**PR4B Wheatwin-2, Triticum aestivum**

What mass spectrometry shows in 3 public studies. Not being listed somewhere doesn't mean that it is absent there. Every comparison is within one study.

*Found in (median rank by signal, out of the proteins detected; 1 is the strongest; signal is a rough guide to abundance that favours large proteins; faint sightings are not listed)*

  wheat flour [rank 44 of 1900 (1 study)]
  sourdough bread (microbial community with Triticum aestivum) [rank 54 of 1800 (1 study)]
  sourdough (microbial community with Triticum aestivum) [rank 67 of 2500 (1 study)]
  yeast bread (Triticum aestivum with Saccharomyces cerevisiae) [rank 74 of 1400 (1 study)]
  root [rank 4200 of 6100 (1 study)]

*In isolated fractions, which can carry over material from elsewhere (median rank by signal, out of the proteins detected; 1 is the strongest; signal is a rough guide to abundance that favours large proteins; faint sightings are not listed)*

  grain, chloroform-methanol extract [rank 25 of 85 (1 study)]